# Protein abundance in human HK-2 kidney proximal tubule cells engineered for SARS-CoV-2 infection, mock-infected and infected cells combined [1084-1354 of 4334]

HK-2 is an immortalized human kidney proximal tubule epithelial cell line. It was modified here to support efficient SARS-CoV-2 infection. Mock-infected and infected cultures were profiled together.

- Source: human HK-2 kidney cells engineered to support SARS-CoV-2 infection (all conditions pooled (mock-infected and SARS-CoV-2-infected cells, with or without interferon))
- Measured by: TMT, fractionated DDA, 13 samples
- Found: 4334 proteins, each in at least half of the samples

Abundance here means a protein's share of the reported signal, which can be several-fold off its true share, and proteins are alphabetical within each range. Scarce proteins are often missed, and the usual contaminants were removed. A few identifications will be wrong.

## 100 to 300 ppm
- AAMP – Angio-associated migratory cell protein [Q13685]
- ABCF2 – ATP-binding cassette sub-family F member 2 [Q9UG63]
- ACO2 – Aconitate hydratase, mitochondrial [Q99798]
- ACOT1/ACOT2 – Acyl-coenzyme A thioesterase 1 [Q86TX2]
- ACOT7 – Cytosolic acyl coenzyme A thioester hydrolase [O00154]
- ACP1 – Low molecular weight phosphotyrosine protein phosphatase [P24666]
- ACSF2 – Medium-chain acyl-CoA ligase ACSF2, mitochondrial [Q96CM8]
- AFAP1L2 – Actin filament-associated protein 1-like 2 [Q8N4X5]
- AFG3L2 – Mitochondrial inner membrane m-AAA protease component AFG3L2 [Q9Y4W6]
- AIF1L – Allograft inflammatory factor 1-like [Q9BQI0]
- AIP – AH receptor-interacting protein [O00170]
- AP2A1 – AP-2 complex subunit alpha-1 [O95782]
- APRT – Adenine phosphoribosyltransferase [P07741]
- ARF1/ARF3 – ADP-ribosylation factor 1 [P84077]
- ARHGAP1 – Rho GTPase-activating protein 1 [Q07960]
- ARL3 – ADP-ribosylation factor-like protein 3 [P36405]
- ARPC3 – Actin-related protein 2/3 complex subunit 3 [O15145]
- ARPC5 – Actin-related protein 2/3 complex subunit 5 [O15511]
- ARPC5L – Actin-related protein 2/3 complex subunit 5-like protein [Q9BPX5]
- ATOX1 – Copper transport protein ATOX1 [O00244]
- ATRX – Transcriptional regulator ATRX [P46100]
- ATXN2 – Ataxin-2 [Q99700]
- BAZ1A – Bromodomain adjacent to zinc finger domain protein 1A [Q9NRL2]
- BCAR1 – Breast cancer anti-estrogen resistance protein 1 [P56945]
- BCAT1 – Branched-chain-amino-acid aminotransferase, cytosolic [P54687]
- BCCIP – BRCA2 and CDKN1A-interacting protein [Q9P287]
- BLVRA – Biliverdin reductase A [P53004]
- BPNT1 – 3'(2'),5'-bisphosphate nucleotidase 1 [O95861]
- BRD4 – Bromodomain-containing protein 4 [O60885]
- BTF3 – Transcription factor BTF3 [P20290]
- C1QBP – Complement component 1 Q subcomponent-binding protein, mitochondrial [Q07021]
- CADM1 – Cell adhesion molecule 1 [Q9BY67]
- CAV1 – Caveolin-1 [Q03135]
- CD59 – CD59 glycoprotein [P13987]
- CDK11B/CDK11A – Cyclin-dependent kinase 11B [P21127]
- CDKN2A – Cyclin-dependent kinase inhibitor 2A [P42771]
- CELF1 – CUGBP Elav-like family member 1 [Q92879]
- CEP55 – Centrosomal protein of 55 kDa [Q53EZ4]
- CFL2 – Cofilin-2 [Q9Y281]
- CIP2A – Protein CIP2A [Q8TCG1]
- CLTB – Clathrin light chain B [P09497]
- CNPY3 – Protein canopy homolog 3 [Q9BT09]
- COMT – Catechol O-methyltransferase [P21964]
- COPE – Coatomer subunit epsilon [O14579]
- COPS2 – COP9 signalosome complex subunit 2 [P61201]
- COX6B1 – Cytochrome c oxidase subunit 6B1 [P14854]
- CPNE1 – Copine-1 [Q99829]
- CPOX – Oxygen-dependent coproporphyrinogen-III oxidase, mitochondrial [P36551]
- CPSF6 – Cleavage and polyadenylation specificity factor subunit 6 [Q16630]
- CPSF7 – Cleavage and polyadenylation specificity factor subunit 7 [Q8N684]
- CRK – Adapter molecule crk [P46108]
- CRKL – Crk-like protein [P46109]
- CRTAP – Cartilage-associated protein [O75718]
- CSNK2B – Casein kinase II subunit beta [P67870]
- CTBP1 – C-terminal-binding protein 1 [Q13363]
- CTSZ – Cathepsin Z [Q9UBR2]
- CZIB – CXXC motif containing zinc binding protein [Q9NWV4]
- DDOST – Dolichyl-diphosphooligosaccharide--protein glycosyltransferase 48 kDa subunit [P39656]
- DHFR – Dihydrofolate reductase [P00374]
- DIDO1 – Death-inducer obliterator 1 [Q9BTC0]
- DNAJA2 – DnaJ homolog subfamily A member 2 [O60884]
- DNAJC2 – DnaJ homolog subfamily C member 2 [Q99543]
- DNPEP – Aspartyl aminopeptidase [Q9ULA0]
- DPP3 – Dipeptidyl peptidase 3 [Q9NY33]
- DPYSL2 – Dihydropyrimidinase-related protein 2 [Q16555]
- DUSP3 – Dual specificity protein phosphatase 3 [P51452]
- EIF3E – Eukaryotic translation initiation factor 3 subunit E [P60228]
- EIF4E – Eukaryotic translation initiation factor 4E [P06730]
- EIF6 – Eukaryotic translation initiation factor 6 [P56537]
- EMD – Emerin [P50402]
- ENSA – Alpha-endosulfine [O43768]
- EPB41L3 – Erythrocyte membrane protein band 4.1 like 3 [A8K968]
- FAM114A1 – Protein NOXP20 [Q8IWE2]
- FAM162A – Protein FAM162A [Q96A26]
- FAU – Ubiquitin-like FUBI-ribosomal protein eS30 fusion protein [P62861]
- FDPS – Farnesyl pyrophosphate synthase [P14324]
- FKBP8 – Peptidyl-prolyl cis-trans isomerase FKBP8 [Q14318]
- FLOT1 – Flotillin-1 [O75955]
- FOXK1 – Forkhead box protein K1 [P85037]
- G3BP2 – Ras GTPase-activating protein-binding protein 2 [Q9UN86]
- GAPVD1 – GTPase-activating protein and VPS9 domain-containing protein 1 [Q14C86]
- GBE1 – 1,4-alpha-glucan-branching enzyme [Q04446]
- GGCT – Gamma-glutamylcyclotransferase [O75223]
- GIT2 – ARF GTPase-activating protein GIT2 [Q14161]
- GMFB – Glia maturation factor beta [P60983]
- GNAI3 – Guanine nucleotide-binding protein G(i) subunit alpha-3 [P08754]
- GNB1 – Guanine nucleotide-binding protein G(I)/G(S)/G(T) subunit beta-1 [P62873]
- GNL3 – Guanine nucleotide-binding protein-like 3 [Q9BVP2]
- GNS – N-acetylglucosamine-6-sulfatase [P15586]
- GOLPH3 – Golgi phosphoprotein 3 [Q9H4A6]
- GPD2 – Glycerol-3-phosphate dehydrogenase, mitochondrial [P43304]
- GPRIN1 – G protein-regulated inducer of neurite outgrowth 1 [Q7Z2K8]
- GRB2 – Growth factor receptor-bound protein 2 [P62993]
- GRWD1 – Glutamate-rich WD repeat-containing protein 1 [Q9BQ67]
- GSS – Glutathione synthetase [P48637]
- GTF2F2 – General transcription factor IIF subunit 2 [P13984]
- GYS1 – Glycogen [starch] synthase, muscle [P13807]
- HECTD1 – E3 ubiquitin-protein ligase HECTD1 [Q9ULT8]
- HLA-B – HLA class I histocompatibility antigen, B alpha chain [P01889]
- HMGA1 – High mobility group protein HMG-I/HMG-Y [P17096]
- HMGN1 – Non-histone chromosomal protein HMG-14 [P05114]
- HNRNPH2 – Heterogeneous nuclear ribonucleoprotein H2 [P55795]
- HSD17B4 – Peroxisomal multifunctional enzyme type 2 [P51659]
- IDH3A – Isocitrate dehydrogenase [NAD] subunit alpha, mitochondrial [P50213]
- IPO7 – Importin-7 [O95373]
- ITGA1 – Integrin alpha-1 [P56199]
- ITGA3 – Integrin alpha-3 [P26006]
- JPT1 – Jupiter microtubule associated homolog 1 [Q9UK76]
- JUP – Junction plakoglobin [P14923]
- KDM3B – Lysine-specific demethylase 3B [Q7LBC6]
- KIF23 – Kinesin-like protein KIF23 [Q02241]
- KPNA4 – Importin subunit alpha-3 [O00629]
- LARP7 – La-related protein 7 [Q4G0J3]
- LPP – Lipoma-preferred partner [Q93052]
- LRRFIP1 – Leucine-rich repeat flightless-interacting protein 1 [Q32MZ4]
- LUC7L3 – Luc7-like protein 3 [O95232]
- LUZP1 – Leucine zipper protein 1 [Q86V48]
- LYPLA1 – Acyl-protein thioesterase 1 [O75608]
- MALT1 – Mucosa-associated lymphoid tissue lymphoma translocation protein 1 [Q9UDY8]
- MAP2K1 – Dual specificity mitogen-activated protein kinase kinase 1 [Q02750]
- MAP2K2 – Dual specificity mitogen-activated protein kinase kinase 2 [P36507]
- MAPKAPK2 – MAP kinase-activated protein kinase 2 [P49137]
- MAT2B – Methionine adenosyltransferase 2 subunit beta [Q9NZL9]
- MOV10 – Helicase MOV-10 [Q9HCE1]
- MPI – Mannose-6-phosphate isomerase [P34949]
- MRPL11 – Large ribosomal subunit protein uL11m [Q9Y3B7]
- MRPS7 – Small ribosomal subunit protein uS7m [Q9Y2R9]
- MSH2 – DNA mismatch repair protein Msh2 [P43246]
- MTHFD1L – Monofunctional C1-tetrahydrofolate synthase, mitochondrial [Q6UB35]
- MTREX – Exosome RNA helicase MTR4 [P42285]
- MYCBP – c-Myc-binding protein [Q99417]
- MYL1/MYL3 – Myosin light chain 1/3, skeletal muscle isoform [P05976]
- NAA10 – N-alpha-acetyltransferase 10 [P41227]
- NCOA5 – Nuclear receptor coactivator 5 [Q9HCD5]
- NCOR2 – Nuclear receptor corepressor 2 [Q9Y618]
- NDUFA8 – NADH dehydrogenase [ubiquinone] 1 alpha subcomplex subunit 8 [P51970]
- NDUFS1 – NADH-ubiquinone oxidoreductase 75 kDa subunit, mitochondrial [P28331]
- NEXN – Nexilin [Q0ZGT2]
- NFKB2 – Nuclear factor NF-kappa-B p100 subunit [Q00653]
- NIPSNAP1 – Protein NipSnap homolog 1 [Q9BPW8]
- NKRF – NF-kappa-B-repressing factor [O15226]
- NNT – NAD(P) transhydrogenase, mitochondrial [Q13423]
- NOMO1/NOMO3/NOMO2 – BOS complex subunit NOMO1 [Q15155]
- NPC2 – NPC intracellular cholesterol transporter 2 [P61916]
- NT5DC1 – 5'-nucleotidase domain-containing protein 1 [Q5TFE4]
- NT5E – 5'-nucleotidase [P21589]
- NUCKS1 – Nuclear ubiquitous casein and cyclin-dependent kinase substrate 1 [Q9H1E3]
- NUP155 – Nuclear pore complex protein Nup155 [O75694]
- NUP214 – Nuclear pore complex protein Nup214 [P35658]
- OAT – Ornithine aminotransferase, mitochondrial [P04181]
- OCIAD1 – OCIA domain-containing protein 1 [Q9NX40]
- OGDH – 2-oxoglutarate dehydrogenase complex component E1 [Q02218]
- OTUB1 – Ubiquitin thioesterase OTUB1 [Q96FW1]
- OXSR1 – Serine/threonine-protein kinase OSR1 [O95747]
- PAF1 – RNA polymerase II-associated factor 1 homolog [Q8N7H5]
- PDCD10 – Programmed cell death protein 10 [Q9BUL8]
- PDCD11 – Protein RRP5 homolog [Q14690]
- PDHA1 – Pyruvate dehydrogenase E1 component subunit alpha, somatic form, mitochondrial [P08559]
- PDLIM1 – PDZ and LIM domain protein 1 [O00151]
- PEPD – Xaa-Pro dipeptidase [P12955]
- PFDN1 – Prefoldin subunit 1 [O60925]
- PFDN5 – Prefoldin subunit 5 [Q99471]
- PGLS – 6-phosphogluconolactonase [O95336]
- PGRMC1 – Membrane-associated progesterone receptor component 1 [O00264]
- PITPNA – Phosphatidylinositol transfer protein alpha isoform [Q00169]
- PLCB4 – 1-phosphatidylinositol 4,5-bisphosphate phosphodiesterase beta-4 [Q15147]
- PLOD3 – Multifunctional procollagen lysine hydroxylase and glycosyltransferase LH3 [O60568]
- PLRG1 – Pleiotropic regulator 1 [O43660]
- PLXNB2 – Plexin-B2 [O15031]
- PMM2 – Phosphomannomutase 2 [O15305]
- PPA2 – Inorganic pyrophosphatase 2, mitochondrial [Q9H2U2]
- PPID – Peptidyl-prolyl cis-trans isomerase D [Q08752]
- PPP1R13L – RelA-associated inhibitor [Q8WUF5]
- PPP1R18 – Phostensin [Q6NYC8]
- PPP1R2/PPP1R2B – Protein phosphatase inhibitor 2 [P41236]
- PPP2CA – Serine/threonine-protein phosphatase 2A catalytic subunit alpha isoform [P67775]
- PPP5C – Serine/threonine-protein phosphatase 5 [P53041]
- PRKAR1A – cAMP-dependent protein kinase type I-alpha regulatory subunit [P10644]
- PRKAR2A – cAMP-dependent protein kinase type II-alpha regulatory subunit [P13861]
- PRMT5 – Protein arginine N-methyltransferase 5 [O14744]
- PRPSAP1 – Phosphoribosyl pyrophosphate synthase-associated protein 1 [Q14558]
- PSMB3 – Proteasome subunit beta type-3 [P49720]
- PSMB8 – Proteasome subunit beta type-8 [P28062]
- PSMD10 – 26S proteasome non-ATPase regulatory subunit 10 [O75832]
- PSMD12 – 26S proteasome non-ATPase regulatory subunit 12 [O00232]
- PSMD14 – 26S proteasome non-ATPase regulatory subunit 14 [O00487]
- PSMD5 – 26S proteasome non-ATPase regulatory subunit 5 [Q16401]
- PSMD7 – 26S proteasome non-ATPase regulatory subunit 7 [P51665]
- PTGES2 – Prostaglandin E synthase 2 [Q9H7Z7]
- PTGR1 – Prostaglandin reductase 1 [Q14914]
- PTMS – Parathymosin [P20962]
- PTPN1 – Tyrosine-protein phosphatase non-receptor type 1 [P18031]
- RACGAP1 – Rac GTPase-activating protein 1 [Q9H0H5]
- RBM39 – RNA-binding protein 39 [Q14498]
- RBM4/RBM4B – RNA-binding protein 4 [Q9BWF3]
- RBM8A – RNA-binding protein 8A [Q9Y5S9]
- RELA – Transcription factor p65 [Q04206]
- RHEB – GTP-binding protein Rheb [Q15382]
- RNF20 – E3 ubiquitin-protein ligase BRE1A [Q5VTR2]
- RNMT – mRNA cap guanine-N(7) methyltransferase [O43148]
- RNPEP – Aminopeptidase B [Q9H4A4]
- ROCK2 – Rho-associated protein kinase 2 [O75116]
- RPA2 – Replication protein A 32 kDa subunit [P15927]
- RPL29 – Large ribosomal subunit protein eL29 [P47914]
- RPN2 – Dolichyl-diphosphooligosaccharide--protein glycosyltransferase subunit 2 [P04844]
- RPRD1B – Regulation of nuclear pre-mRNA domain-containing protein 1B [Q9NQG5]
- RPS6KA3 – Ribosomal protein S6 kinase alpha-3 [P51812]
- SAP18 – Histone deacetylase complex subunit SAP18 [O00422]
- SART1 – U4/U6.U5 tri-snRNP-associated protein 1 [O43290]
- SEC23IP – SEC23-interacting protein [Q9Y6Y8]
- SEC62 – Translocation protein SEC62 [Q99442]
- SF3A2 – Splicing factor 3A subunit 2 [Q15428]
- SFXN3 – Sideroflexin-3 [Q9BWM7]
- SLC3A2 – Amino acid transporter heavy chain SLC3A2 [P08195]
- SLC4A1AP – Kanadaptin [Q9BWU0]
- SLIRP – SRA stem-loop-interacting RNA-binding protein, mitochondrial [Q9GZT3]
- SLTM – SAFB-like transcription modulator [Q9NWH9]
- SMARCA4 – SWI/SNF-related matrix-associated actin-dependent regulator of chromatin subfamily A member 4 [P51532]
- SNAP23 – Synaptosomal-associated protein 23 [O00161]
- SNCA/SNCB – Alpha-synuclein [P37840]
- SNRPA1 – U2 small nuclear ribonucleoprotein A' [P09661]
- SNRPC – U1 small nuclear ribonucleoprotein C [P09234]
- SNX1 – Sorting nexin-1 [Q13596]
- SNX12 – Sorting nexin-12 [Q9UMY4]
- SNX3 – Sorting nexin-3 [O60493]
- SNX9 – Sorting nexin-9 [Q9Y5X1]
- SOAT1 – Sterol O-acyltransferase 1 [P35610]
- SQSTM1 – Sequestosome-1 [Q13501]
- SRI – Sorcin [P30626]
- SRP54 – Signal recognition particle subunit SRP54 [P61011]
- SRRM1 – Serine/arginine repetitive matrix protein 1 [Q8IYB3]
- SSBP1 – Single-stranded DNA-binding protein, mitochondrial [Q04837]
- STOML2 – Stomatin-like protein 2, mitochondrial [Q9UJZ1]
- STUB1 – E3 ubiquitin-protein ligase CHIP [Q9UNE7]
- STXBP2 – Syntaxin-binding protein 2 [Q15833]
- SUCLG2 – Succinate--CoA ligase [GDP-forming] subunit beta, mitochondrial [Q96I99]
- SUMO1 – Small ubiquitin-related modifier 1 [P63165]
- SUPT6H – Transcription elongation factor SPT6 [Q7KZ85]
- TAX1BP3 – Tax1-binding protein 3 [O14907]
- TBL1XR1 – F-box-like/WD repeat-containing protein TBL1XR1 [Q9BZK7]
- TCEAL4 – Transcription elongation factor A protein-like 4 [Q96EI5]
- THUMPD1 – THUMP domain-containing protein 1 [Q9NXG2]
- THYN1 – Thymocyte nuclear protein 1 [Q9P016]
- TIMM44 – Mitochondrial import inner membrane translocase subunit TIM44 [O43615]
- TNPO1 – Transportin-1 [Q92973]
- TOP2B – DNA topoisomerase 2-beta [Q02880]
- TSFM – Elongation factor Ts, mitochondrial [P43897]
- TSR1 – Pre-rRNA-processing protein TSR1 homolog [Q2NL82]
- TUBA1C – Tubulin alpha-1C chain [Q9BQE3]
- TUBA4A – Tubulin alpha-4A chain [P68366]
- TXNDC12 – Thioredoxin domain-containing protein 12 [O95881]
- TYMS – Thymidylate synthase [P04818]
- UFD1 – Ubiquitin recognition factor in ER-associated degradation protein 1 [Q92890]
- UQCRFS1/UQCRFS1P1 – Cytochrome b-c1 complex subunit Rieske, mitochondrial [P47985]
- UTRN – Utrophin [P46939]
- VCAN – Versican core protein [P13611]
- VDAC3 – Non-selective voltage-gated ion channel VDAC3 [Q9Y277]
- VPS26A – Vacuolar protein sorting-associated protein 26A [O75436]
- VPS29 – Vacuolar protein sorting-associated protein 29 [Q9UBQ0]
- VTA1 – Vacuolar protein sorting-associated protein VTA1 homolog [Q9NP79]
- WASHC2A – WASH complex subunit 2A [Q641Q2]
- WDR18 – WD repeat-containing protein 18 [Q9BV38]
- WDR5 – WD repeat-containing protein 5 [P61964]
- WNK1 – Serine/threonine-protein kinase WNK1 [Q9H4A3]
- XPO1 – Exportin-1 [O14980]
- YKT6 – Synaptobrevin homolog YKT6 [O15498]
- YY1 – Transcriptional repressor protein YY1 [P25490]
- ZC3H11A – Zinc finger CCCH domain-containing protein 11A [O75152]
- ZC3H14 – Zinc finger CCCH domain-containing protein 14 [Q6PJT7]
- ZC3H15 – Zinc finger CCCH domain-containing protein 15 [Q8WU90]
- ZC3HAV1L – Zinc finger CCCH-type antiviral protein 1-like [Q96H79]